== Rattus norvegicus Timm9 Mitochondrial import inner membrane translocase subunit Tim9 ==

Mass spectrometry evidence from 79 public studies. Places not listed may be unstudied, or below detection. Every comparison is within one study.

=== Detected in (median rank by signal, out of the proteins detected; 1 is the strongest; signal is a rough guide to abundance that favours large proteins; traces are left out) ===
kidney tubules; no. 420 of 5900 (1 study)
glomerulus; no. 460 of 6200 (1 study)
atrial cardiomyocytes; no. 470 of 4400 (1 study)
cerebral cortex; no. 630 of 3900 (1 study)
heart ventricle; no. 530 of 2100 (1 study)
left ventricle; no. 860 of 5400 (1 study)
left atrium; no. 890 of 5600 (1 study)
medial prefrontal cortex; no. 800 of 4500 (1 study)
right ventricle; no. 690 of 3200 (2 studies, 560 to 830)
heart; no. 680 of 3100 (12 studies, middle half 400 to 1300)
frontal cortex; no. 990 of 5800 (2 studies, 970 to 1000)
right atrium; no. 1000 of 5700 (1 study)
heart left ventricle; no. 780 of 3300 (5 studies, 430 to 1600)
cardiomyocytes; no. 770 of 3000 (3 studies, 440 to 1800)
skeletal muscle; no. 640 of 1700 (1 study)
ependymal cells; no. 530 of 1100 (1 study)
kidney; no. 1100 of 4000 (6 studies, 670 to 1400)
hippocampus; no. 1200 of 4400 (9 studies, middle half 1000 to 1400)
visual cortex; no. 800 of 1900 (1 study)
spinal dorsal horn; no. 790 of 1700 (1 study)
bone marrow mesenchymal stromal cells; no. 1700 of 7300 (1 study)
medial amygdala; no. 1400 of 4500 (1 study)
neocortex; no. 1200 of 3300 (1 study)
primary hepatocytes; no. 1000 of 2200 (1 study)
muscle; no. 840 of 1400 (1 study)
brain; no. 1300 of 3100 (8 studies, middle half 980 to 1400)
liver; no. 1300 of 3500 (10 studies, middle half 1200 to 1500)
spleen; no. 1200 of 2600 (1 study)
spinal cord; no. 1700 of 5500 (4 studies, 1200 to 2000)
lateral septum; no. 1500 of 3800 (1 study)
cerebellar white matter; no. 1700 of 4900 (1 study)
cerebellum molecular layer; no. 1800 of 5100 (1 study)
INS-1 cells; no. 1700 of 4600 (1 study)
nucleus accumbens; no. 2100 of 5900 (2 studies, 810 to 3300)
cortical neurons; no. 1600 of 3300 (2 studies, 890 to 2300)
testis; no. 1600 of 2900 (3 studies, 1100 to 2300)
PC12 cells; no. 1800 of 3600 (1 study)
primitive heart tube; no. 3300 of 7100 (1 study)
neurointermediate lobe of pituitary; no. 3500 of 7400 (2 studies, 2900 to 4200)
trigeminal ganglion; no. 3100 of 4800 (1 study)
lung; no. 4000 of 7600 (2 studies, 3300 to 4600)
INS-1E cells; no. 6400 of 10000 (1 study)

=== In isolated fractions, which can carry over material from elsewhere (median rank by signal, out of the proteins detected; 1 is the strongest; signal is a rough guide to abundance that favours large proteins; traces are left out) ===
liver, microsomes; no. 650 of 5400 (1 study)
frontal cortex, synaptosomes; no. 920 of 6700 (1 study)
striatum, membranes; no. 670 of 2400 (1 study)

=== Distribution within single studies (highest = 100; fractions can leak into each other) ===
heart 100, brain 51, kidney 46, liver 41, down to lung 6
kidney 100, testis 42, lung 21

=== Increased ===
angiotumoroid (tumor cells plus microvascular fragments) vs microvascular fragment spheroid [angiotumoroids of primary rat breast tumor cells co-cultured with adipose-derived microvascular fragments in low-attachment culture vs spheroids of rat adipose-derived microvascular fragments grown in low-attachment culture]: 1.5-fold (n=4)

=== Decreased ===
Tbx18 transduction vs GFP transduction [neonatal rat ventricular myocytes in culture]: 1.7-fold (n=5)

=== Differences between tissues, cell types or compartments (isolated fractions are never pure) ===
cardiac fibroblasts vs cardiomyocytes [Rattus norvegicus]: 2.3-fold lower (n=3)
defect callus with scaffold vs contralateral bone, diabetic rats, 21 days [femoral bone tissue of rats]: 1.6-fold higher (n=4)
kidney vs lung [Rattus norvegicus]: 8.6-fold higher (n=8, technical repeats)
lung vs kidney [Rattus norvegicus]: 5.1-fold lower (n=4)
skeletal muscle vs liver, both fresh frozen [Rattus norvegicus]: 1.8-fold higher (n=4)
skeletal muscle vs heart [Rattus norvegicus]: 2.4-fold lower (n=8, technical repeats)
testis vs kidney [Rattus norvegicus]: 2.3-fold lower (n=4)